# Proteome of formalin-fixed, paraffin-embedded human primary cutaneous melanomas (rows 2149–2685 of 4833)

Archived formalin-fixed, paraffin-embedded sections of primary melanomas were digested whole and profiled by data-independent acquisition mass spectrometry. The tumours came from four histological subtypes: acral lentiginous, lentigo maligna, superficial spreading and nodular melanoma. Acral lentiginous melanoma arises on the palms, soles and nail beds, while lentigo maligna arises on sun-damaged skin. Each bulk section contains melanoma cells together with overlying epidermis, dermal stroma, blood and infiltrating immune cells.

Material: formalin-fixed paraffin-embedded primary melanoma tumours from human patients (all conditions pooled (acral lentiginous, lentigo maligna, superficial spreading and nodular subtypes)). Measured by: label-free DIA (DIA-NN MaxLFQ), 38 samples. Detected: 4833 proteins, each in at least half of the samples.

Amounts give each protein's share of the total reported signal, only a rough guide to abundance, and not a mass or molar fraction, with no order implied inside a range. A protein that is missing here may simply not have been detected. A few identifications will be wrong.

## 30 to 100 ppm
ATP-binding cassette sub-family F member 1 (ABCF1)
1-acylglycerol-3-phosphate O-acyltransferase ABHD5 (ABHD5)
Acylphosphatase-2 (ACYP2)
AP-1 complex subunit gamma-1 (AP1G1)
Pre-mRNA-splicing factor SPF27 (BCAS2)
Uncharacterized protein C11orf98 (C11orf98)
Complement C4-A (C4A)
Core-binding factor subunit beta (CBFB)
CD276 antigen (CD276)
Platelet glycoprotein 4 (CD36)
Complement decay-accelerating factor (CD55)
Cadherin-13 (CDH13)
Bifunctional coenzyme A synthase (COASY)
Carboxypeptidase B2 (CPB2)
Cold shock domain-containing protein E1 (CSDE1)
Cleavage stimulation factor subunit 1 (CSTF1)
DnaJ homolog subfamily A member 2 (DNAJA2)
Dipeptidyl peptidase 4 (DPP4)
Oxaloacetate tautomerase FAHD1, mitochondrial (FAHD1)
Oxaloacetate tautomerase FAHD2A, mitochondrial (FAHD2A)
IgGFc-binding protein (FCGBP)
GMP reductase 1 (GMPR)
Guanine nucleotide-binding protein G(I)/G(S)/G(O) subunit gamma-2 (GNG2)
HLA class II histocompatibility antigen, DQ alpha 1 chain (HLA-DQA1)
Hippocalcin-like protein 1 (HPCAL1)
Ras GTPase-activating-like protein IQGAP2 (IQGAP2)
Microtubule-associated protein 1S (MAP1S)
Methylthioribose-1-phosphate isomerase (MRI1)
Large ribosomal subunit protein bL21m (MRPL21)
BOS complex subunit NCLN (NCLN)
NADH dehydrogenase [ubiquinone] 1 beta subcomplex subunit 5, mitochondrial (NDUFB5)
NAD(P)H dehydrogenase [quinone] 1 (NQO1)
2'-5'-oligoadenylate synthase 3 (OAS3)
Serine/threonine-protein kinase PAK 1 (PAK1)
PALM2-AKAP2 fusion protein (PALM2AKAP2)
Protein PBDC1 (PBDC1)
Pirin (PIR)
Phosphatidylinositol transfer protein beta isoform (PITPNB)
DNA polymerase delta catalytic subunit (POLD1)
Protein phosphatase 1A (PPM1A)
U4/U6 small nuclear ribonucleoprotein Prp4 (PRPF4)
Pre-mRNA-processing factor 40 homolog A (PRPF40A)
N-acetyltaurine hydrolase (PTER)
Tyrosine-protein phosphatase non-receptor type 1 (PTPN1)
Tyrosine-protein phosphatase non-receptor type 23 (PTPN23)
Partner of Y14 and mago (PYM1)
2-iminobutanoate/2-iminopropanoate deaminase (RIDA)
Replication protein A 14 kDa subunit (RPA3)
Protein S100-A1 (S100A1)
Saccharopine dehydrogenase-like oxidoreductase (SCCPDH)
Sterol carrier protein 2 (SCP2)
Selenide, water dikinase 1 (SEPHS1)
SWI/SNF complex subunit SMARCC2 (SMARCC2)
Signal recognition particle subunit SRP72 (SRP72)
Thymocyte nuclear protein 1 (THYN1)
UDP-N-acetylhexosamine pyrophosphorylase-like protein 1 (UAP1L1)
Protein unc-45 homolog A (UNC45A)
Zinc finger Ran-binding domain-containing protein 2 (ZRANB2)

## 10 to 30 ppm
Acetoacetyl-CoA synthetase (AACS)
L-aminoadipate-semialdehyde dehydrogenase-phosphopantetheinyl transferase (AASDHPPT)
ATP-binding cassette sub-family D member 3 (ABCD3)
Complex I assembly factor ACAD9, mitochondrial (ACAD9)
Short/branched chain specific acyl-CoA dehydrogenase, mitochondrial (ACADSB)
Medium-chain acyl-CoA ligase ACSF2, mitochondrial (ACSF2)
Acetyl-coenzyme A synthetase, cytoplasmic (ACSS2)
Acylphosphatase-1 (ACYP1)
Adipogenesis regulatory factor (ADIRF)
ADP-dependent glucokinase (ADPGK)
Adipocyte enhancer-binding protein 1 (AEBP1)
Glycogen debranching enzyme (AGL)
Type-1 angiotensin II receptor-associated protein (AGTRAP)
Aminoacyl tRNA synthase complex-interacting multifunctional protein 2 (AIMP2)
A-kinase anchor protein 12 (AKAP12)
Aldehyde dehydrogenase X, mitochondrial (ALDH1B1)
Mitochondrial 10-formyltetrahydrofolate dehydrogenase (ALDH1L2)
Succinate-semialdehyde dehydrogenase, mitochondrial (ALDH5A1)
Dolichyl-phosphate beta-glucosyltransferase (ALG5)
Ankyrin-2 (ANK2)
Rabankyrin-5 (ANKFY1)
AP-1 complex subunit mu-2 (AP1M2)
AP-1 complex subunit sigma-2 (AP1S2)
AP-3 complex subunit sigma-1 (AP3S1)
DNA dC->dU-editing enzyme APOBEC-3C (APOBEC3C)
MICOS complex subunit MIC26 (APOO)
DCC-interacting protein 13-alpha (APPL1)
Aquaporin-1 (AQP1)
Arfaptin-1 (ARFIP1)
Rho GTPase-activating protein 17 (ARHGAP17)
Rho guanine nucleotide exchange factor 1 (ARHGEF1)
Rho guanine nucleotide exchange factor 6 (ARHGEF6)
ADP-ribosylation factor-like protein 1 (ARL1)
ADP-ribosylation factor-like protein 2 (ARL2)
ADP-ribosylation factor-like protein 6-interacting protein 1 (ARL6IP1)
ADP-ribosylation factor-like protein 6-interacting protein 6 (ARL6IP6)
Probable bifunctional dTTP/UTP pyrophosphatase/methyltransferase protein (ASMTL)
Tether containing UBX domain for GLUT4 (ASPSCR1)
Cyclic AMP-dependent transcription factor ATF-1 (ATF1)
Copper transport protein ATOX1 (ATOX1)
Sarcoplasmic/endoplasmic reticulum calcium ATPase 3 (ATP2A3)
Plasma membrane calcium-transporting ATPase 4 (ATP2B4)
V-type proton ATPase subunit S1 (ATP6AP1)
Ataxin-2-like protein (ATXN2L)
BRISC and BRCA1-A complex member 1 (BABAM1)
BPTF-associated chromatin complex component 1 (BACC1)
Basal cell adhesion molecule (BCAM)
Branched-chain-amino-acid aminotransferase, mitochondrial (BCAT2)
2-oxoisovalerate dehydrogenase subunit alpha, mitochondrial (BCKDHA)
D-beta-hydroxybutyrate dehydrogenase, mitochondrial (BDH1)
BH3-interacting domain death agonist (BID)
Bactericidal permeability-increasing protein (BPI)
BRO1 domain-containing protein BROX (BROX)
Complement C5 (C5)
Complement component C8 beta chain (C8B)
Calpain small subunit 2 (CAPNS2)
Caspase recruitment domain-containing protein 18 (CARD18)
Cysteine--tRNA ligase, cytoplasmic (CARS1)
Peripheral plasma membrane protein CASK (CASK)
Caveolin-2 (CAV2)
3-oxoacyl-[acyl-carrier-protein] reductase (CBR4)
Chromobox protein homolog 1 (CBX1)
CD109 antigen (CD109)
Cdc42 effector protein 4 (CDC42EP4)
Cyclin-dependent kinase 1 (CDK1)
Cyclin-dependent kinase 2 (CDK2)
Cyclin-dependent kinase 3 (CDK3)
CDK5 regulatory subunit-associated protein 3 (CDK5RAP3)
Phosphatidate cytidylyltransferase 2 (CDS2)
Cell adhesion molecule CEACAM6 (CEACAM6)
CUGBP Elav-like family member 2 (CELF2)
Chromosome alignment-maintaining phosphoprotein 1 (CHAMP1)
Chitinase-3-like protein 1 (CHI3L1)
Charged multivesicular body protein 2b (CHMP2B)
Charged multivesicular body protein 4a (CHMP4A)
Charged multivesicular body protein 5 (CHMP5)
Anamorsin (CIAPIN1)
Tetranectin (CLEC3B)
Clathrin interactor 1 (CLINT1)
Clustered mitochondria protein homolog (CLUH)
Collagen alpha-6(VI) chain (COL6A6)
COMM domain-containing protein 2 (COMMD2)
COMM domain-containing protein 8 (COMMD8)
Coatomer subunit epsilon (COPE)
COP9 signalosome complex subunit 2 (COPS2)
COP9 signalosome complex subunit 5 (COPS5)
COP9 signalosome complex subunit 7a (COPS7A)
Coatomer subunit zeta-1 (COPZ1)
Cytochrome c oxidase assembly protein COX20, mitochondrial (COX20)
Carboxypeptidase M (CPM)
Oxygen-dependent coproporphyrinogen-III oxidase, mitochondrial (CPOX)
Carnitine O-palmitoyltransferase 2, mitochondrial (CPT2)
Casein kinase II subunit alpha' (CSNK2A2)
Cysteine and glycine-rich protein 2 (CSRP2)
Beta-catenin-like protein 1 (CTNNBL1)
Cullin-1 (CUL1)
Copper homeostasis protein cutC homolog (CUTC)
C-X-C motif chemokine 14 (CXCL14)
NADH-cytochrome b5 reductase 2 (CYB5R2)
Cytochrome b-245 light chain (CYBA)
Lanosterol 14-alpha demethylase (CYP51A1)
Disabled homolog 2 (DAB2)
Lariat debranching enzyme (DBR1)
DNA damage-binding protein 2 (DDB2)
Nucleolar RNA helicase 2 (DDX21)
Derlin-1 (DERL1)
Dehydrogenase/reductase SDR family member 1 (DHRS1)
DnaJ homolog subfamily A member 1 (DNAJA1)
DnaJ homolog subfamily B member 2 (DNAJB2)
DnaJ homolog subfamily C member 13 (DNAJC13)
2-(3-amino-3-carboxypropyl)histidine synthase subunit 1 (DPH1)
Developmentally-regulated GTP-binding protein 2 (DRG2)
Desmocollin-2 (DSC2)
Cytoplasmic dynein 1 light intermediate chain 2 (DYNC1LI2)
Early endosome antigen 1 (EEA1)
EGF-containing fibulin-like extracellular matrix protein 2 (EFEMP2)
Epidermal growth factor receptor (EGFR)
Eukaryotic translation initiation factor 2A (EIF2A)
Interferon-induced, double-stranded RNA-activated protein kinase (EIF2AK2)
Translation initiation factor eIF2B subunit delta (EIF2B4)
Eukaryotic translation initiation factor 3 subunit J (EIF3J)
Eukaryotic translation initiation factor 3 subunit M (EIF3M)
Eukaryotic translation initiation factor 4 gamma 2 (EIF4G2)
Eukaryotic translation initiation factor 5B (EIF5B)
Engulfment and cell motility protein 1 (ELMO1)
ELMO domain-containing protein 2 (ELMOD2)
ER membrane protein complex subunit 6 (EMC6)
Endoplasmic reticulum membrane protein complex subunit 7 (EMC7)
Ribosomal RNA small subunit methyltransferase NEP1 (EMG1)
EMILIN-2 (EMILIN2)
Transcription and mRNA export factor ENY2 (ENY2)
Epidermal growth factor receptor substrate 15 (EPS15)
Junctional adhesion molecule A (F11R)
Coagulation factor IX (F9)
High affinity immunoglobulin gamma Fc receptor I (FCGR1A)
IgG receptor FcRn large subunit p51 (FCGRT)
Adrenodoxin, mitochondrial (FDX1)
Pre-mRNA 3'-end-processing factor FIP1 (FIP1L1)
Peptidyl-prolyl cis-trans isomerase FKBP5 (FKBP5)
Protein flightless-1 homolog (FLII)
Protein FMC1 homolog (FMC1)
Formin-like protein 1 (FMNL1)
Fructosamine-3-kinase (FN3K)
Protein farnesyltransferase/geranylgeranyltransferase type-1 subunit alpha (FNTA)
FUN14 domain-containing protein 2 (FUNDC2)
Galactose-1-phosphate uridylyltransferase (GALT)
Transcriptional repressor p66-beta (GATAD2B)
Glutamine amidotransferase-like class 1 domain-containing protein 1 (GATD1)
Glutamate--cysteine ligase catalytic subunit (GCLC)
Lysophospholipase D GDPD3 (GDPD3)
Elongation factor G, mitochondrial (GFM1)
Beta-galactosidase (GLB1)
Glutaredoxin-related protein 5, mitochondrial (GLRX5)
Golgi reassembly-stacking protein 2 (GORASP2)
Platelet glycoprotein Ib beta chain (GP1BB)
G-protein coupled receptor 143 (GPR143)
Alanine aminotransferase 1 (GPT)
Glutamate-rich WD repeat-containing protein 1 (GRWD1)
Eukaryotic peptide chain release factor GTP-binding subunit ERF3B (GSPT2)
Glutathione S-transferase theta-1 (GSTT1)
Maleylacetoacetate isomerase (GSTZ1)
Glycogen [starch] synthase, muscle (GYS1)
Histone H1.1 (H1-1)
GDH/6PGL endoplasmic bifunctional protein (H6PD)
Histidine ammonia-lyase (HAL)
Histone acetyltransferase type B catalytic subunit (HAT1)
5'-deoxynucleotidase HDDC2 (HDDC2)
Hepatocyte growth factor-regulated tyrosine kinase substrate (HGS)
HLA class II histocompatibility antigen, DM beta chain (HLA-DMB)
HLA class I histocompatibility antigen, alpha chain E (HLA-E)
Signal peptide peptidase (HM13)
Heme oxygenase 2 (HMOX2)
Histamine N-methyltransferase (HNMT)
15-hydroxyprostaglandin dehydrogenase [NAD(+)] (HPGD)
Very-long-chain 3-oxoacyl-CoA reductase (HSD17B12)
Heat shock 70 kDa protein 4L (HSPA4L)
Heat shock protein beta-8 (HSPB8)
Serine protease HTRA1 (HTRA1)
Serine protease HTRA2, mitochondrial (HTRA2)
Huntingtin (HTT)
Intercellular adhesion molecule 3 (ICAM3)
Insulin-degrading enzyme (IDE)
Isocitrate dehydrogenase [NAD] subunit gamma, mitochondrial (IDH3G)
Interferon-induced protein with tetratricopeptide repeats 5 (IFIT5)
Immunoglobulin-binding protein 1 (IGBP1)
Immunoglobulin heavy variable 2-70D (IGHV2-70D)
Immunoglobulin heavy variable 3-9 (IGHV3-9)
Immunoglobulin kappa variable 1-39 (IGKV1-39/IGKV1D-39)
Protein Red (IK)
Interleukin-17D (IL17D)
Integrin-linked kinase-associated serine/threonine phosphatase 2C (ILKAP)
Interferon regulatory factor 2-binding protein 2 (IRF2BP2)
Immunity-related GTPase family Q protein (IRGQ)
Ubiquitin-like protein ISG15 (ISG15)
Isochorismatase domain-containing protein 2 (ISOC2)
Integrin alpha-3 (ITGA3)
Integrin alpha-V (ITGAV)
Involucrin (IVL)
Jupiter microtubule associated homolog 1 (JPT1)
Kallikrein-7 (KLK7)
Importin subunit alpha-4 (KPNA3)
Importin subunit alpha-3 (KPNA4)
Keratin, type II cuticular Hb5 (KRT85)
Kinectin (KTN1)
Ladinin-1 (LAD1)
Laminin subunit beta-1 (LAMB1)
Lipopolysaccharide-binding protein (LBP)
Mitochondrial proton/calcium exchanger protein (LETM1)
Lipopolysaccharide-responsive and beige-like anchor protein (LRBA)
Latent-transforming growth factor beta-binding protein 2 (LTBP2)
Latent-transforming growth factor beta-binding protein 4 (LTBP4)
Leukotriene C4 synthase (LTC4S)
Luc7-like protein 3 (LUC7L3)
Protein LZIC (LZIC)
Amine oxidase [flavin-containing] A (MAOA)
Dual specificity mitogen-activated protein kinase kinase 1 (MAP2K1)
Mitogen-activated protein kinase kinase kinase 3 (MAP3K3)
S-adenosylmethionine synthase isoform type-1 (MAT1A)
Membrane-bound acylglycerophosphatidylinositol O-acyltransferase MBOAT7 (MBOAT7)
Methylcrotonoyl-CoA carboxylase beta chain, mitochondrial (MCCC2)
DNA replication licensing factor MCM2 (MCM2)
DNA replication licensing factor MCM4 (MCM4)
DNA replication licensing factor MCM5 (MCM5)
DNA replication licensing factor MCM6 (MCM6)
DNA replication licensing factor MCM7 (MCM7)
Protein MEMO1 (MEMO1)
Microfibrillar-associated protein 1 (MFAP1)
Myeloid leukemia factor 2 (MLF2)
Macrophage mannose receptor 1 (MRC1)
Double-strand break repair protein MRE11 (MRE11)
Large ribosomal subunit protein uL13m (MRPL13)
Large ribosomal subunit protein uL14m (MRPL14)
Large ribosomal subunit protein uL15m (MRPL15)
Large ribosomal subunit protein uL18m (MRPL18)
Large ribosomal subunit protein uL2m (MRPL2)
Large ribosomal subunit protein mL41 (MRPL41)
Large ribosomal subunit protein mL54 (MRPL54)
Large ribosomal subunit protein mL55 (MRPL55)
Large ribosomal subunit protein mL62 (MRPL58)
Small ribosomal subunit protein uS2m (MRPS2)
Small ribosomal subunit protein bS1m (MRPS28)
Small ribosomal subunit protein uS7m (MRPS7)
mRNA turnover protein 4 homolog (MRTO4)
DNA mismatch repair protein Msh2 (MSH2)
Mitochondrial carrier homolog 1 (MTCH1)
Exosome RNA helicase MTR4 (MTREX)
Musculoskeletal embryonic nuclear protein 1 (MUSTN1)
Interferon-induced GTP-binding protein Mx1 (MX1)
Interferon-induced GTP-binding protein Mx2 (MX2)
c-Myc-binding protein (MYCBP)
Unconventional myosin-If (MYO1F)
N-alpha-acetyltransferase 15, NatA auxiliary subunit (NAA15)
N-alpha-acetyltransferase 50 (NAA50)
Alpha-N-acetylglucosaminidase (NAGLU)
ATP-dependent (S)-NAD(P)H-hydrate dehydratase (NAXD)
Neutral cholesterol ester hydrolase 1 (NCEH1)
Neutrophil cytosol factor 1 (NCF1)
Nck-associated protein 1 (NCKAP1)
NADH dehydrogenase [ubiquinone] 1 beta subcomplex subunit 3 (NDUFB3)
NADH dehydrogenase [ubiquinone] 1 beta subcomplex subunit 6 (NDUFB6)
NADH dehydrogenase [ubiquinone] flavoprotein 3, mitochondrial (NDUFV3)
Serine/threonine-protein kinase Nek9 (NEK9)
Sialidase-1 (NEU1)
Nuclear factor NF-kappa-B p105 subunit (NFKB1)
Nuclear transcription factor Y subunit gamma (NFYC)
H/ACA ribonucleoprotein complex subunit 2 (NHP2)
NIF3-like protein 1 (NIF3L1)
Nucleolar protein 56 (NOP56)
Nuclear protein localization protein 4 homolog (NPLOC4)
Nucleoplasmin-3 (NPM3)
Nurim (NRM)
5'-nucleotidase (NT5E)
NudC domain-containing protein 2 (NUDCD2)
Bis(5'-nucleosyl)-tetraphosphatase [asymmetrical] (NUDT2)
Diphosphoinositol polyphosphate phosphohydrolase 2 (NUDT4)
Nuclear pore complex protein Nup107 (NUP107)
Nucleoporin Nup43 (NUP43)
Nuclear pore complex protein Nup50 (NUP50)
Dynamin-like GTPase OPA1, mitochondrial (OPA1)
Oxysterol-binding protein 1 (OSBP)
Prolyl 4-hydroxylase subunit alpha-1 (P4HA1)
Protein-arginine deiminase type-2 (PADI2)
Polyadenylate-binding protein-interacting protein 1 (PAIP1)
Paralemmin-1 (PALM)
Pyruvate carboxylase, mitochondrial (PC)
mRNA (2'-O-methyladenosine-N(6)-)-methyltransferase (PCIF1)
Ethanolamine-phosphate cytidylyltransferase (PCYT2)
2',5'-phosphodiesterase 12 (PDE12)
[Pyruvate dehydrogenase (acetyl-transferring)] kinase isozyme 3, mitochondrial (PDK3)
PDZ and LIM domain protein 3 (PDLIM3)
PDZ and LIM domain protein 7 (PDLIM7)
Pyridoxal-dependent decarboxylase domain-containing protein 1 (PDXDC1)
Chronophin (PDXP)
Platelet endothelial cell adhesion molecule (PECAM1)
Peroxisomal biogenesis factor 19 (PEX19)
Phosphoribosylformylglycinamidine synthase (PFAS)
Peptidoglycan recognition protein 1 (PGLYRP1)
Phosphoglucomutase-like protein 5 (PGM5)
Phosphatidylinositol 4-kinase type 2-alpha (PI4K2A)
Plakophilin-3 (PKP3)
Phospholipase B-like 1 (PLBD1)
Plasminogen receptor (KT) (PLGRKT)
Pleiotropic regulator 1 (PLRG1)
Plexin domain-containing protein 2 (PLXDC2)
Plexin-B2 (PLXNB2)
N-fatty-acyl-amino acid synthase/hydrolase PM20D1 (PM20D1)
Phosphomannomutase 2 (PMM2)
DNA-directed RNA polymerase II subunit RPB2 (POLR2B)
DNA-directed RNA polymerase II subunit RPB3 (POLR2C)
Protein phosphatase 1G (PPM1G)
Phostensin (PPP1R18)
Serine/threonine-protein phosphatase 4 catalytic subunit (PPP4C)
Serine/threonine-protein phosphatase 5 (PPP5C)
Serine/threonine-protein phosphatase 6 catalytic subunit (PPP6C)
Serine/threonine-protein phosphatase 6 regulatory subunit 1 (PPP6R1)
Guanine nucleotide-exchange factor SEC12 (PREB)
Bone marrow proteoglycan (PRG2)
cAMP-dependent protein kinase catalytic subunit alpha (PRKACA)
Protein kinase C alpha type (PRKCA)
Vitamin K-dependent protein S (PROS1)
U4/U6 small nuclear ribonucleoprotein Prp3 (PRPF3)
Pre-mRNA-splicing factor 38A (PRPF38A)
Phosphoribosyl pyrophosphate synthase-associated protein 2 (PRPSAP2)
Proactivator polypeptide-like 1 (PSAPL1)
26S proteasome non-ATPase regulatory subunit 10 (PSMD10)
Polypyrimidine tract-binding protein 3 (PTBP3)
Prostaglandin E synthase 2 (PTGES2)
Prostaglandin reductase 1 (PTGR1)
Protein tyrosine phosphatase receptor type C-associated protein (PTPRCAP)
Pyrroline-5-carboxylate reductase 3 (PYCR3)
Queuosine 5'-phosphate N-glycosylase/hydrolase (QNG1)
Sulfhydryl oxidase 1 (QSOX1)
Ras-related protein Rab-9A (RAB9A)
Rab-like protein 6 (RABL6)
Ran-binding protein 3 (RANBP3)
Ribonucleoprotein PTB-binding 1 (RAVER1)
Histone-binding protein RBBP7 (RBBP7)
RNA-binding protein 10 (RBM10)
RNA-binding protein 12 (RBM12)
RNA-binding protein 15 (RBM15)
RNA-binding protein 4 (RBM4)
RNA-binding motif, single-stranded-interacting protein 1 (RBMS1)
Retinol dehydrogenase 12 (RDH12)
Retinol dehydrogenase 14 (RDH14)
Radixin (RDX)
Resistin (RETN)
Oligoribonuclease, mitochondrial (REXO2)
Chaperone Ric-8A (RIC8A)
Regulator of microtubule dynamics protein 1 (RMDN1)
Ribonuclease pancreatic (RNASE1)
mRNA cap guanine-N(7) methyltransferase (RNMT)
Rho-associated protein kinase 1 (ROCK1)
Regulation of nuclear pre-mRNA domain-containing protein 1B (RPRD1B)
Ribosomal protein S6 kinase alpha-3 (RPS6KA3)
Reticulon-3 (RTN3)
Scinderin (SCIN)
Protein SCO1 homolog, mitochondrial (SCO1)
Retinoid-inducible serine carboxypeptidase (SCPEP1)
Stromal cell-derived factor 2-like protein 1 (SDF2L1)
Signal peptidase complex catalytic subunit SEC11C (SEC11C)
Protein transport protein Sec61 subunit gamma (SEC61G)
Septin-8 (SEPTIN8)
Small EDRK-rich factor 2 (SERF2)
Glia-derived nexin (SERPINE2)
Splicing factor 3A subunit 2 (SF3A2)
Delta-sarcoglycan (SGCD)
Sphingosine-1-phosphate lyase 1 (SGPL1)
SH3 domain-binding protein 1 (SH3BP1)
SH3 domain-containing kinase-binding protein 1 (SH3KBP1)
SH3 and PX domain-containing protein 2B (SH3PXD2B)
Shiftless antiviral inhibitor of ribosomal frameshifting protein (SHFL)
Sedoheptulokinase (SHPK)
Superkiller complex protein 8 (SKIC8)
Solute carrier family 12 member 2 (SLC12A2)
Neutral amino acid transporter B(0) (SLC1A5)
Solute carrier family 35 member F6 (SLC35F6)
Large neutral amino acids transporter small subunit 1 (SLC7A5)
Schlafen family member 5 (SLFN5)
SAFB-like transcription modulator (SLTM)
Mothers against decapentaplegic homolog 3 (SMAD3)
Stromal membrane-associated protein 1 (SMAP1)
SWI/SNF-related matrix-associated actin-dependent regulator of chromatin subfamily A member 2 (SMARCA2)
SWI/SNF-related matrix-associated actin-dependent regulator of chromatin subfamily D member 2 (SMARCD2)
SWI/SNF-related matrix-associated actin-dependent regulator of chromatin subfamily E member 1 (SMARCE1)
Structural maintenance of chromosomes protein 3 (SMC3)
Spermine synthase (SMS)
Synaptosomal-associated protein 29 (SNAP29)
Alpha-synuclein (SNCA)
Beta-1-syntrophin (SNTB1)
SNW domain-containing protein 1 (SNW1)
Sorting nexin-18 (SNX18)
Sorting nexin-9 (SNX9)
Nuclear autoantigen Sp-100 (SP100)
C-Jun-amino-terminal kinase-interacting protein 4 (SPAG9)
SPARC (SPARC)
Cornifin-A (SPRR1A)
Serine palmitoyltransferase 1 (SPTLC1)
Splicing regulatory glutamine/lysine-rich protein 1 (SREK1)
Signal recognition particle subunit SRP54 (SRP54)
Signal recognition particle subunit SRP68 (SRP68)
Signal recognition particle receptor subunit alpha (SRPRA)
Stabilin-1 (STAB1)
Signal transducer and activator of transcription 5B (STAT5B)
Double-stranded RNA-binding protein Staufen homolog 1 (STAU1)
Stimulator of interferon genes protein (STING1)
Serine/threonine-protein kinase 10 (STK10)
Succinate--CoA ligase [ADP-forming] subunit beta, mitochondrial (SUCLA2)
Sulfite oxidase, mitochondrial (SUOX)
Switch-associated protein 70 (SWAP70)
Transducin beta-like protein 2 (TBL2)
Transcription elongation factor A protein-like 3 (TCEAL3)
V-type proton ATPase 116 kDa subunit a 3 (TCIRG1)
Testin (TES)
Testis-expressed protein 264 (TEX264)
Transcription factor AP-2-delta (TFAP2D)
THO complex subunit 6 (THOC6)
Thimet oligopeptidase (THOP1)
Fructose-2,6-bisphosphatase TIGAR (TIGAR)
Mitochondrial import inner membrane translocase subunit Tim29 (TIMM29)
Mitochondrial import inner membrane translocase subunit Tim8 A (TIMM8A)
Mitochondrial import inner membrane translocase subunit Tim8 B (TIMM8B)
Mitochondrial import inner membrane translocase subunit Tim9 (TIMM9)
Metalloproteinase inhibitor 3 (TIMP3)
TIP41-like protein (TIPRL)
Transmembrane 9 superfamily member 2 (TM9SF2)
Transmembrane 9 superfamily member 3 (TM9SF3)
Transmembrane 9 superfamily member 4 (TM9SF4)
Protein lifeguard 3 (TMBIM1)
Transmembrane protein 230 (TMEM230)
Cell cycle control protein 50A (TMEM30A)
Transportin-3 (TNPO3)
Target of Myb1 membrane trafficking protein (TOM1)
Quinone oxidoreductase PIG3 (TP53I3)
EKC/KEOPS complex subunit TP53RK (TP53RK)
Thiopurine S-methyltransferase (TPMT)
Tripeptidyl-peptidase 2 (TPP2)
Trafficking protein particle complex subunit 5 (TRAPPC5)
Cdc42-interacting protein 4 (TRIP10)
Triple QxxK/R motif-containing protein (TRIQK)
Telomerase RNA component interacting RNase (TRIR)
Tubulin beta-3 chain (TUBB3)
Ubiquitin-like modifier-activating enzyme 5 (UBA5)
Ubiquitin-associated protein 2-like (UBAP2L)
Ubiquitin-conjugating enzyme E2 Z (UBE2Z)
Ubiquitin-like protein 4A (UBL4A)
Ubiquilin-1 (UBQLN1)
Ubiquilin-2 (UBQLN2)
E3 ubiquitin-protein ligase UBR4 (UBR4)
UBX domain-containing protein 7 (UBXN7)
Ubiquitin carboxyl-terminal hydrolase isozyme L5 (UCHL5)
Protein unc-119 homolog B (UNC119B)
Cytochrome b-c1 complex subunit 9 (UQCR10)
Protein VAC14 homolog (VAC14)
Vesicle-associated membrane protein 2 (VAMP2)
Vitamin K epoxide reductase complex subunit 1-like protein 1 (VKORC1L1)
Vacuolar ATPase assembly protein VMA12 (VMA12)
Intermembrane lipid transfer protein VPS13C (VPS13C)
Vacuolar protein sorting-associated protein 26B (VPS26B)
VPS35 endosomal protein-sorting factor-like (VPS35L)
Vacuolar protein sorting-associated protein 45 (VPS45)
Vacuolar protein sorting-associated protein 52 homolog (VPS52)
Vesicle transport through interaction with t-SNAREs homolog 1B (VTI1B)
von Willebrand factor A domain-containing protein 5A (VWA5A)
Actin nucleation-promoting factor WAS (WAS)
Actin nucleation-promoting factor WASL (WASL)
WW domain-binding protein 2 (WBP2)
WD repeat and FYVE domain-containing protein 1 (WDFY1)
WD repeat-containing protein 13 (WDR13)
WD repeat-containing protein 18 (WDR18)
WD repeat-containing protein 91 (WDR91)
Xaa-Pro aminopeptidase 1 (XPNPEP1)
Tyrosine-protein kinase Yes (YES1)
YLP motif-containing protein 1 (YLPM1)
Zinc finger CCCH domain-containing protein 15 (ZC3H15)
Zinc finger CCCH-type antiviral protein 1 (ZC3HAV1)
Zinc finger RNA-binding protein (ZFR)
CAAX prenyl protease 1 homolog (ZMPSTE24)
Zinc finger protein 185 (ZNF185)
DBIRD complex subunit ZNF326 (ZNF326)